Title: PIP 34:2

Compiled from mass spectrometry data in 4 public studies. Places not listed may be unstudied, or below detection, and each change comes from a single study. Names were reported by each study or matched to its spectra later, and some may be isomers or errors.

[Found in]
- A549-ACE2 cells (Homo sapiens)	1 study
- blood (Homo sapiens)	1 study
- brain (Mus musculus)	1 study
- colon (Mus musculus)	1 study
- heart (Mus musculus)	1 study
- kidney (Mus musculus)	1 study
- liver (Mus musculus)	1 study
- lung (Mus musculus)	1 study
- pancreas (Mus musculus)	1 study
- skeletal muscle (Mus musculus)	1 study
- small intestine (Mus musculus)	1 study
- spleen (Mus musculus)	1 study
- stomach (Mus musculus)	1 study
- testis (Mus musculus)	1 study
- white adipose tissue (Mus musculus)	1 study
- embryonic fibroblasts (Mus musculus)	1 study
- cerebral cortex (Mus musculus)	1 study

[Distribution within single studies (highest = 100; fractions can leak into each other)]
- Mus musculus: stomach 100, liver 77, small intestine 47, spleen 45, down to testis 7

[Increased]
- embryonic brain cortex of C57BL/6N mice; Mboat7 knockout vs heterozygous, at E11.5: 5.5× (n=3)
- embryonic brain cortex of C57BL/6N mice; Mboat7 knockout vs heterozygous, at E12.5: 8.9× (n=3)
- embryonic brain cortex of C57BL/6N mice; neural-specific (Sox1-Cre) Mboat7 knockout vs Sox1-Cre heterozygous, at E12.5: 7.1× (n=4)
- embryonic brain cortex of C57BL/6N mice; Mboat7 knockout vs heterozygous, at E13.5: 9.8× (n=6); this study has 2 more such comparisons
- immortalized mouse embryonic fibroblasts; LPIAT1 knockout vs wild type: 2.3× (n=8)

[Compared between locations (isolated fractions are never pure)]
- Mus musculus; liver vs brain: 4.6× higher (n=3)